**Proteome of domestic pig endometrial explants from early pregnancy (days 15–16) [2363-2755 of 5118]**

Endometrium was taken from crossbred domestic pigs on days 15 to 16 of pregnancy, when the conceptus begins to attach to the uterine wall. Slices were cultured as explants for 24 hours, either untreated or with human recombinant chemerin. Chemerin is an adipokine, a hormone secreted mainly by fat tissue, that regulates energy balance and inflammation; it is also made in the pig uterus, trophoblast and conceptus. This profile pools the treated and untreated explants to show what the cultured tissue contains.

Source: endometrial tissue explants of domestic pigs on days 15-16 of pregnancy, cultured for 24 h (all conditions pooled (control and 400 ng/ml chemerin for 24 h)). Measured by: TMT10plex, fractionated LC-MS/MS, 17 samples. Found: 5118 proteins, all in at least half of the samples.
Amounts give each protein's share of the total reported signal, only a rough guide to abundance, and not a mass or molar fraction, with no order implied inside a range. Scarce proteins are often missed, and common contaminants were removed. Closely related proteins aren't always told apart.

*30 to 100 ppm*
gene	accession	protein_name
A0A075B7J0	A0A075B7J0	Ig-like domain-containing protein
A0A286ZN89	A0A286ZN89	PDZ domain-containing protein
A0A287ALJ6	A0A287ALJ6	Ig-like domain-containing protein
A0A287BMT4	A0A287BMT4	Ig-like domain-containing protein
A0A5G2R996	A0A5G2R996	KASH domain-containing protein
AAMDC	A0A286ZXA4	Uncharacterized protein
ABCA1	F1SP55	Uncharacterized protein
ABHD6	F1SGJ4	AB hydrolase-1 domain-containing protein
ACAD9	I3LUR5	Acyl-CoA dehydrogenase family member 9, mitochondrial
ACE2	K7GLM4	Angiotensin-converting enzyme
ACP2	A0A287BK19	Uncharacterized protein
ACSF2	A0A287AME7	Uncharacterized protein
ACSL1	A0A5G2RDH5	AMP-binding domain-containing protein
ACSL5	A0A286ZI56	AMP-binding domain-containing protein
ACTN2	A0A5G2QN32	Uncharacterized protein
ACTR1B	A0A5G2QNY6	Uncharacterized protein
ACYP1	P24540	Acylphosphatase-1
AGK	A0A5G2QX81	DAGKc domain-containing protein
AGT	F1RG45	Angiotensin 1-10
AKT1	K7GNW4	RAC-PK-alpha
ANTXR2	A0A5G2QWU1	VWFA domain-containing protein
AP1S2	A0A5G2R8Q1	AP complex subunit sigma
APRT	F1S6K5	Pribosyltran domain-containing protein
AQP1	Q6PQZ1	Aquaporin-1
AQP3	A9Y006	Aquaporin-3
ARAP1	A0A5G2QQ18	Uncharacterized protein
ARG1	Q95JC8	Arginase-1
ARID1A	F1STS2	ARID domain-containing protein
ARL2	A0A287B226	ADP-ribosylation factor-like protein 2 isoform 1
ARL8A	A0A287A2L0	Uncharacterized protein
ARMC10	A0A5G2QDX6	Arm_2 domain-containing protein
ARMC6	F1S7D6	Armadillo repeat-containing protein 6 isoform 1
ARMT1	A0A5G2R9Z3	Sugar phosphate phosphatase
ARVCF	A0A287AXC9	Uncharacterized protein
ATAD3A	A0A5G2QXA8	AAA domain-containing protein
ATE1	A0A287AMA1	Arginyl-tRNA--protein transferase 1
ATG3	F1SLS7	Autophagy_act_C domain-containing protein
ATM	Q6PQD5	Serine-protein kinase ATM
ATP1A2	D2WKD8	Sodium/potassium-transporting ATPase subunit alpha-2
ATP2A3	O77696	Sarcoplasmic/endoplasmic reticulum calcium ATPase 3
ATRX	K7GSF7	ATP-dependent helicase ATRX
ATXN3	A0A5G2QPL0	Ubiquitinyl hydrolase 1
AUP1	F1SNV5	CUE domain-containing protein
B4GALT1	A0A287BG16	Beta-1,4-galactosyltransferase 1
BACH1	A0A481CED7	Uncharacterized protein
BCAR1	I3LNL7	SH3 domain-containing protein
BECN1	Q4A1L5	Beclin-1
BHMT	A0A5G2QNT6	Hcy-binding domain-containing protein
BMP2K	I3LT15	Protein kinase domain-containing protein
BPGM	A0A286ZQ31	Phosphoglycerate mutase
C2H11orf58	A0A287AEP6	Small acidic protein
CADPS2	A0A5G2R3M7	Uncharacterized protein
CBR4	A0A5G2QL25	Uncharacterized protein
CCDC117	A0A287AY70	Uncharacterized protein
CCDC124	F1S924	Uncharacterized protein
CCDC97	F1RH83	DUF2052 domain-containing protein
CCNYL1	I3L5S3	Cyclin-Y-like protein 1 isoform 3
CCS	Q6PWT7	Copper chaperone for superoxide dismutase
CD276	M3VK17	CD276 molecule tv1
CD68	F1ST28	Macrosialin isoform A
CD9	Q8WMQ3	CD9 antigen
CDC40	F1RSY9	Pre-mRNA-processing factor 17
CEMIP2	A0A287ACI4	Hyaluronoglucosaminidase
CFD	P51779	Complement factor D
CHCHD6	A0A286ZX90	Uncharacterized protein
CHI3L1	Q29411	Chitinase-3-like protein 1
CHM	K7GL59	Rab proteins geranylgeranyltransferase component A
CHMP1A	I3LU89	Charged multivesicular body protein 1a
CHMP3	A0A5G2QU03	Uncharacterized protein
CHMP7	A0A287BCT7	Uncharacterized protein
CLASP1	A0A286ZP90	Uncharacterized protein
CLIC2	A0A287A7Q5	Chloride intracellular channel protein
CLPB	A0A287B3Z6	ANK_REP_REGION domain-containing protein
CLPX	A0A287ADU8	ATP-dependent Clp protease ATP-binding subunit clpX-like, mitochondrial
CMTM6	A0A287AG50	Uncharacterized protein
CMTR1	F1RVS1	Cap methyltransferase 1
COL4A2	A0A5G2REY7	Collagen IV NC1 domain-containing protein
COL4A5	A0A5G2QEJ2	Collagen IV NC1 domain-containing protein
COMP	A0A5G2QMI2	Uncharacterized protein
COPS6	A7TX81	COP9 signalosome complex subunit 6
COX6B	F1RLH7	Cytochrome c oxidase subunit
CPPED1	A0A5G2QI52	Calcineurin-like phosphoesterase domain-containing protein 1
CPSF3	A0A5G2QSY2	Uncharacterized protein
CRELD1	F1SQD9	Protein disulfide-isomerase
CROT	A0A287B7Y5	Uncharacterized protein
CSAD	F1SGE5	Uncharacterized protein
CSPG4	F1SJ86	Chondroitin sulfate proteoglycan 4
CTDP1	F1RWS7	RNA polymerase II subunit A C-terminal domain phosphatase
CTPS1	F1SF78	CTP synthase
CTSS	A0A5G2Q960	Uncharacterized protein
CUTA	A0A287BCM2	Protein CutA isoform 1
CWC15	A0A287BRL0	Spliceosome-associated protein CWC15 homolog
DENND4C	A0A5G2R3B3	Uncharacterized protein
DHRS7	F1SSI2	Dehydrogenase/reductase SDR family member 7 isoform 1
DIAPH2	A0A5G2RC96	Uncharacterized protein
DLG5	A0A5G2RCD0	Uncharacterized protein
DNAJC9	F1SU72	DnaJ homolog subfamily C member 9
DPM1	A5GFZ5	Dolichol-phosphate mannosyltransferase subunit 1
DPYSL4	A0A5G2QSW3	Amidohydro-rel domain-containing protein
DR1	F1S534	Down-regulator of transcription 1
DRAP1	A0A5G2QBZ0	CBFD_NFYB_HMF domain-containing protein
DSC2	A0A287B6Z6	Uncharacterized protein
DYNLRB1	A0A287AAM0	Dynein light chain roadblock
ECPAS	A0A287A3L2	Uncharacterized protein
EDC4	F1S2J4	Enhancer of mRNA-decapping protein 4
EDEM3	A0A287B6H4	alpha-1,2-Mannosidase
EDF1	A0A287BNW6	HTH cro/C1-type domain-containing protein
EEF1E1	A0A5G2RCS3	GST C-terminal domain-containing protein
EIF1B	P61220	Eukaryotic translation initiation factor 1b
ELAC2	A0A5G2R074	ElaC homolog protein 2
EMC1	I3LHU9	ER membrane protein complex subunit 1
ENO2	I3LCN1	2-phospho-D-glycerate hydro-lyase
EPB41L1	A0A287B4Z4	FERM domain-containing protein
ERBIN	A0A287BME0	PDZ domain-containing protein
ESRP1	A0A5G2R387	Epithelial splicing regulatory protein 1
ETHE1	F1RMV5	Lactamase_B domain-containing protein
FAH	F1RIF3	Fumarylacetoacetase
FAM162B	A0A286ZPH9	Uncharacterized protein
FAM177A1	A0A5G2QKX1	Uncharacterized protein
FAM3C	A0A480TAV6	Protein FAM3C
FBP1	P00636	Fructose-1,6-bisphosphatase 1
FCHSD1	F1RMS3	Uncharacterized protein
FCSK	A0A286ZYK5	Uncharacterized protein
FDFT1	A0A5G2QVA5	Squalene synthase
FILIP1L	A0A287AM29	Uncharacterized protein
FKBP8	A0A287AWK4	Peptidylprolyl isomerase
FMR1	K7GNF4	Synaptic functional regulator FMR1
FNBP1	A0A5G2R7B8	Uncharacterized protein
GBA1	Q70KH2	Lysosomal acid glucosylceramidase
GCC1	A0A287APX2	GRIP and coiled-coil domain-containing protein 1
GCLM	A0A287AA47	GCS light chain
GGA1	I3L8E1	Uncharacterized protein
GGA3	A0A286ZN77	Uncharacterized protein
GID8	A0A287BNZ0	Glucose-induced degradation protein 8 homolog
GIT1	F1RN87	Uncharacterized protein
GMFG	F1SEH2	Glia maturation factor
GNA11	Q2XSV9	Guanine nucleotide-binding protein subunit alpha-11
GNL1	A0A5G2QV73	G domain-containing protein
GPX3	A0A287AIJ3	Glutathione peroxidase
GSK3A	A0A286ZZN4	[Tau protein] kinase
HAPLN1	P10859	Hyaluronan and proteoglycan link protein 1
HAT1	A0A5G2QYN9	Histone acetyltransferase type B catalytic subunit
HCLS1	A0A287B4N2	SH3 domain-containing protein
HEATR1	A0A287AQC5	HEAT repeat-containing protein 1
HIGD1B	F1RQZ8	HIG1 domain-containing protein
HK2	Q1W674	Hexokinase-2
HMGCL	I3LIL5	Hydroxymethylglutaryl-CoA lyase
HMGN3	F1RQK7	High mobility group nucleosome-binding domain-containing protein 3
HNMT	A0A287AA45	Histamine N-methyltransferase
HSD17B11	A0A5G2QKR5	Uncharacterized protein
ICA1	A0A5G2QV74	AH domain-containing protein
ICAM1	A0A5G2Q6W7	Uncharacterized protein
IDH3B	Q1G1K7	Isocitrate dehydrogenase
IFI35	I3LGI4	Uncharacterized protein
IFT140	F1RG13	WD_REPEATS_REGION domain-containing protein
IGFBP5	Q28985	Insulin-like growth factor-binding protein 5
IGSF3	A0A5G2QCE7	Uncharacterized protein
ILVBL	F1SAN6	2-hydroxyacyl-CoA lyase 2
IPO9	A0A287B8Q1	Importin N-terminal domain-containing protein
IRF2BP2	A0A287AKG8	IRF-2BP1_2 domain-containing protein
IRF9	A0A5G2QC28	IRF tryptophan pentad repeat domain-containing protein
ISLR	A0A5G2QE94	Ig-like domain-containing protein
IST1	A0A286ZZ18	IST1 homolog
ITGA3	F1RT62	Integrin_alpha2 domain-containing protein
ITIH5	A0A5G2QEG8	Uncharacterized protein
ITPA	A0A287B9Y7	Inosine triphosphate pyrophosphatase
JCHAIN	A0A287BEC0	Uncharacterized protein
KCTD14	A0A287AC80	BTB domain-containing protein
LAMA3	F1SBB3	Uncharacterized protein
LARP1	F1RQC5	HTH La-type RNA-binding domain-containing protein
LARP4	I3LLE0	HTH La-type RNA-binding domain-containing protein
LIMK2	A0A5G2RE15	Uncharacterized protein
LIPA	A0A287AN93	AB hydrolase-1 domain-containing protein
LNPK	A0A287B9F9	Endoplasmic reticulum junction formation protein lunapark
LOC100516390	A0A287BGU4	AAA domain-containing protein
LOC100625180	I3LEF9	C-type lectin domain-containing protein
LPCAT2	F1RF12	Uncharacterized protein
LPCAT3	A0A481BA38	Lysophospholipid acyltransferase 5
LSP1	A0A287AFG3	Uncharacterized protein
LYAR	A0A287B5W7	Cell growth-regulating nucleolar protein
LYPLA1	A0A5G2RCG0	Abhydrolase_2 domain-containing protein
MAMDC2	I3LU79	MAM domain containing 2
MAP2K3	A0A287BK34	Protein kinase domain-containing protein
MAPK9	A0A287ASQ5	Mitogen-activated protein kinase
MARS1	A0A286ZP57	Methionine--tRNA ligase, cytoplasmic
MAT2B	A0A5G2QIU8	Methionine adenosyltransferase 2 subunit beta
MCM2	F1SPF3	DNA replication licensing factor MCM2
MCM3	I3L7E5	DNA helicase
MCMBP	F1S413	Mini-chromosome maintenance complex-binding protein
MCU	A0A5G2QQW0	Calcium uniporter protein
ME1	Q29558	NADP-dependent malic enzyme
MFAP5	A0A5G2RMX9	Uncharacterized protein
MFSD10	A0A287BQE8	MFS domain-containing protein
MLKL	A0A287AG10	Protein kinase domain-containing protein
MOCS1	A0A5G2QTX9	Molybdenum cofactor biosynthesis protein C
MON2	A0A287BQM3	Protein MON2 homolog
MOSPD2	K7GLS3	Motile sperm domain-containing protein 2 isoform 1
MPI	A0A287BNZ5	Mannose-6-phosphate isomerase
MRM1	F1S1B9	Uncharacterized protein
MRPL9	I3LR45	39S ribosomal protein L9, mitochondrial
MRPS26	F1S8A5	28S ribosomal protein S26, mitochondrial
MRPS36	A0A287B719	28S ribosomal protein S36, mitochondrial
MTARC2	A0A481BCG1	Mitochondrial amidoxime reducing component 2
MUC5AC	A0A287ANG4	Uncharacterized protein
MXRA7	A0A287B2B8	Uncharacterized protein
MYO5C	A0A287ARB4	Uncharacterized protein
NAT10	F1SGS7	RNA cytidine acetyltransferase
NCBP2	F2Z5Q9	Nuclear cap-binding protein subunit 2
NCEH1	A0A286ZLI9	Uncharacterized protein
NCK1	A0A287BMS5	Cytoplasmic protein NCK1 isoform 2
NDUFA6	F1SJP6	Complex I-B14
NDUFB7	F1SCH1	Complex I-B18
NDUFC2	A0A480JRW3	NADH dehydrogenase [ubiquinone] 1 subunit C2
NDUFS8	A0A286ZUN9	Complex I-23kD
NEK9	F1S2Q4	Protein kinase domain-containing protein
NENF	A0A287B654	Cytochrome b5 heme-binding domain-containing protein
NHLRC2	F1S5H7	NHL repeat-containing protein 2
NIPSNAP2	A0A5G2QPT6	NIPSNAP domain-containing protein
NIT1	A0A5G2R6B1	CN hydrolase domain-containing protein
NMI	I3LKY5	Uncharacterized protein
NMRAL1	A0A286ZPF2	NmrA domain-containing protein
NOC2L	I3LI86	Nucleolar complex protein 2 homolog
NPC1	P56941	NPC intracellular cholesterol transporter 1
NPTN	A0A287BAZ0	Uncharacterized protein
NRBP1	A0A286ZTN0	Nuclear receptor-binding protein isoform 1
NT5C	I3LQS2	Uncharacterized protein
NT5C2	A0A286ZLT0	Uncharacterized protein
NUB1	A0A287B3P5	Uncharacterized protein
NUDCD1	F1S1G5	NudC domain-containing protein 1
NUDT2	P50584	Bis(5'-nucleosyl)-tetraphosphatase [asymmetrical]
NUDT4	A0A287A8H7	Nudix hydrolase domain-containing protein
NUP58	A0A5G2QYG2	Nucleoporin 58
NUP85	A0A5G2QI43	Nuclear pore complex protein Nup85
NUTF2	A0A287A021	Uncharacterized protein
OGFOD2	A0A287BF04	Fe2OG dioxygenase domain-containing protein
ORMDL2	F1SPJ4	ORM1-like protein
OTULIN	A0A5G2QLW9	Uncharacterized protein
P3H4	F1S0L4	Endoplasmic reticulum protein SC65
PAFAH1B2	F2Z5V4	SGNH_hydro domain-containing protein
PALMD	Q2MJV9	Palmdelphin
PARP3	I3LJ55	Uncharacterized protein
PCOLCE	I3LEE6	Procollagen C-endopeptidase enhancer 1
PDCD4	A0A5G2RNB8	Programmed cell death protein 4
PDHX	A0A5G2QSG9	Dihydrolipoamide acetyltransferase component of pyruvate dehydrogenase complex
PDZD8	A0A287APE9	Uncharacterized protein
PHAX	A0A286ZSR2	Phosphorylated adapter RNA export protein
PI15	F1RWK2	Uncharacterized protein
PICALM	A0A287B808	Uncharacterized protein
PIP4K2B	A0A480I421	Phosphatidylinositol 5-phosphate 4-kinase type-2 beta
PLAU	P04185	Urokinase-type plasminogen activator
PLCG1	A0A287BD27	1-phosphatidylinositol 4,5-bisphosphate phosphodiesterase gamma
PLEKHO2	A0A5G2R3Q3	PH domain-containing protein
PLOD2	A0A287BJL8	Procollagen-lysine 5-dioxygenase
PLPP3	F1S785	acidPPc domain-containing protein
PLXND1	A0A5G2QNA0	Sema domain-containing protein
PNPT1	A0A5G2R6M2	Polynucleotide phosphorylase 1
PODXL	F1SNF3	Podocalyxin
POLDIP2	I3LMX3	Polymerase delta-interacting protein 2 isoform 1
POLR2C	I3LCH3	DNA-directed RNA polymerase II subunit RPB3
POSTN	A0A5G2QYP9	Uncharacterized protein
PPP3R1	A0A5G2QGP8	Uncharacterized protein
PPP6C	A0A5G2QHW7	Serine/threonine-protein phosphatase
PPP6R1	A0A5G2R7F5	Uncharacterized protein
PQBP1	G3FP13	Polyglutamine tract-binding protein 1
PRKAA1	I3LJD8	Acetyl-CoA carboxylase kinase
PRKAB2	F1SDB6	5-AMP-activated protein kinase subunit beta-2
PRKAG1	Q09138	5'-AMP-activated protein kinase subunit gamma-1
PROS1	A0A286ZKR3	Vitamin K-dependent protein S
PRPF3	A0A287BNS2	Pre-mRNA-splicing factor 3
PSEN1	F1S3K9	Presenilin
PSMB10	A0A287BRV0	Proteasome subunit beta
PTPN2	A0A287BNZ9	Tyrosine-protein phosphatase non-receptor type
PTS	F1SM93	6-pyruvoyl tetrahydrobiopterin synthase
PUM1	A0A287BHU5	Uncharacterized protein
RAB24	F1S3C2	Uncharacterized protein
RAB32	Q06AU5	Ras-related protein Rab-32
RAB35	A0A287B0Y9	Uncharacterized protein
RAB4A	A0A5G2R3G1	Uncharacterized protein
RAB5A	Q06AU6	Ras-related protein Rab-5A
RABGGTA	A5A779	Geranylgeranyl transferase type-2 subunit alpha
RABL6	F1RVY4	Uncharacterized protein
RBM12B	A0A287BFR0	Uncharacterized protein
RBM3	I3L5X7	Uncharacterized protein
RBM6	A0A287ART6	Uncharacterized protein
RCC1	A0A286ZI92	Uncharacterized protein
RDH11	F1SA24	Uncharacterized protein
RDH14	F1SCT9	Retinol dehydrogenase 14
RHBDL2	F1SV24	Rhomboid-related protein 2
RHEB	A0A287A6X6	Uncharacterized protein
RHOG	Q06AT6	Rho-related GTP-binding protein RhoG
RIC8A	F1RGD0	Protein Ric-8A
RINT1	F1SB37	Uncharacterized protein
RMDN3	A0A5G2QYV7	Uncharacterized protein
RNF114	Q6J1I8	E3 ubiquitin-protein ligase RNF114
RP2	A0A287BR43	Protein XRP2
RPA2	F1STM9	RPA_C domain-containing protein
RPA3	I3LFZ2	Uncharacterized protein
RPIA	A2TLM1	Ribose-5-phosphate isomerase
RPL15	P79324	Large ribosomal subunit protein eL15
RPL21	P49666	Large ribosomal subunit protein eL21
RPL22	P67985	Large ribosomal subunit protein eL22
RPL28	A0A287AJT7	60S ribosomal protein L28
RPS27	A0A287BF06	40S ribosomal protein S27
RRAGA	F2Z5Q5	Ras-related GTP-binding protein
RTN1	A0A5G2QEA3	Reticulon
S100A11	P31950	Protein S100-A11
SARM1	I3L5V6	NAD(+) hydrolase SARM1
SASH1	A0A286ZVI6	Uncharacterized protein
SCAF4	A0A5G2R464	Uncharacterized protein
SCAMP1	O77735	Secretory carrier-associated membrane protein 1
SCAMP2	A0A287AXL2	Secretory carrier-associated membrane protein
SDF4	A0A286ZU24	Uncharacterized protein
SEC11A	A0A5G2R563	Signal peptidase complex catalytic subunit SEC11
SEC61B	F2Z5P0	Protein transport protein Sec61 subunit beta
SELENOO	F1RXS0	Selenoprotein O
SEPTIN10	A0A5G2REM3	Septin-type G domain-containing protein
SERPINB10	F1SMW8	SERPIN domain-containing protein
SF3B6	F2Z5F1	Splicing factor 3B subunit 6
SFXN1	A5A761	Sideroflexin-1
SGSH	F1RZ89	Uncharacterized protein
SH3KBP1	A0A480QB06	SH3 domain-containing kinase-binding protein 1 isoform b
SH3PXD2B	A0A5G2RH13	Uncharacterized protein
SIGLEC1	A7LCJ3	Sialoadhesin
SIRT2	I3L8A1	Deacetylase sirtuin-type domain-containing protein
SKIV2L	F1RQW4	Superkiller complex protein 2
SLA-11	K7GLN3	Histocompatibility antigen, class I
SLA-8	A0A287ASQ8	Ig-like domain-containing protein
SLC25A12	F1S086	Calcium-binding mitochondrial carrier protein Aralar1
SLC25A22	F1RYY8	Mitochondrial glutamate carrier 1 isoform X1
SLC29A1	F1RQU4	Uncharacterized protein
SLC44A2	F1S584	Choline transporter-like protein 2
SLCO2A1	A0A5G2QEY6	Solute carrier organic anion transporter family member
SMCHD1	A0A5G2R453	SMC hinge domain-containing protein
SNRNP40	A0A5G2QXM3	WD_REPEATS_REGION domain-containing protein
SNRPE	A1XQR9	Small nuclear ribonucleoprotein E
SNRPG	F2Z5V2	Small nuclear ribonucleoprotein G
SOX17	F1RSI1	Uncharacterized protein
SPCS1	B0FWK4	Signal peptidase complex subunit 1
SPPL2A	A0A287A3S4	Uncharacterized protein
SPTBN2	A0A286ZNA8	Spectrin beta chain
SRGAP2	A0A287B3E0	Uncharacterized protein
SRP54	A0A5G2QA48	Signal recognition particle 54 kDa protein
SRSF11	F6Q230	Uncharacterized protein
SSBP1	F1SRQ7	Single-stranded DNA-binding protein, mitochondrial
STAG1	F1SL73	SCD domain-containing protein
STARD10	A0A287A5S1	START domain-containing protein
STRN3	A0A287BPF1	Striatin-3 isoform 2
STX11	F1S731	Syntaxin-11 isoform X1
STX4	F1RIR2	Syntaxin-4 isoform 3
SUGP2	A0A287A9I4	SURP and G-patch domain-containing protein 2 isoform X2
SYMPK	F1RM40	Uncharacterized protein
SYVN1	I3LGG8	RING-type E3 ubiquitin transferase
TBC1D13	A0A287B4Q8	Rab-GAP TBC domain-containing protein
TBC1D15	A0A5G2QJP1	Rab-GAP TBC domain-containing protein
TBCE	A0A5G2QE05	Uncharacterized protein
TBL1XR1	F1SGD0	F-box-like/WD repeat-containing protein TBL1XR1 isoform 1
TCIRG1	A0A5K1VS82	V-type proton ATPase subunit a
THOC6	A0A286ZII9	Uncharacterized protein
TIA1	I3LRX5	Uncharacterized protein
TIMM50	A0A480LC98	Mitochondrial import inner membrane translocase subunit TIM50
TMA7	F2Z5V1	Coiled-coil domain-containing protein 72
TMED5	F1S533	Transmembrane emp24 domain-containing protein 5
TMEM165	A0A5G2RFI7	GDT1 family protein
TMLHE	F1RZS1	Epsilon-trimethyllysine 2-oxoglutarate dioxygenase
TNFAIP2	A0A5G2RNN3	Uncharacterized protein
TPPP	A0A286ZLY5	Uncharacterized protein
TRA2A	A0A288CG19	RRM domain-containing protein
TRIM56	A0A287BCK2	Uncharacterized protein
TRMT112	F1RQP1	Multifunctional methyltransferase subunit TRM112-like protein
TRNT1	F1SFL7	Uncharacterized protein
TSTD1	A0A5G2QBU0	Rhodanese domain-containing protein
TTC1	A0A287AVJ6	Tetratricopeptide repeat protein 1
UBA7	K7GP53	UBA_e1_C domain-containing protein
UBAC1	A0A286ZMV3	Uncharacterized protein
UBE2O	A0A287B778	UBC core domain-containing protein
UBE4A	A0A5G2QH63	U-box domain-containing protein
UFM1	M3UZ42	Ubiquitin-fold modifier 1
UROD	A0A287BNQ2	Uroporphyrinogen decarboxylase
USP25	A0A5G2QQ80	USP domain-containing protein
VKORC1L1	A0A5K1VIT7	Vitamin-K-epoxide reductase (warfarin-sensitive)
VPS16	F1S8A3	Vacuolar protein sorting-associated protein 16 homolog
VPS28	K7GM88	Vacuolar protein sorting-associated protein 28 homolog
VPS45	A0A287APK1	Uncharacterized protein
VTI1A	F1S5L0	t-SNARE coiled-coil homology domain-containing protein
VWA8	A0A5G2QA49	Uncharacterized protein
WAPL	A0A286ZPE4	WAPL domain-containing protein
WASHC5	A0A287A0F4	WASH complex subunit 5
WDR18	F1S6R5	WD repeat-containing protein 18
WDR33	I3L6Y7	Pre-mRNA 3 end processing protein WDR33 isoform X1
WDR44	A0A480TKL8	WD repeat-containing protein 44
YTHDC1	A0A287AB29	YTH domain-containing protein
ZC3H11A	F1S6B2	Zinc finger CCCH domain-containing protein 11A isoform X1
ZNFX1	I3LBR7	Uncharacterized protein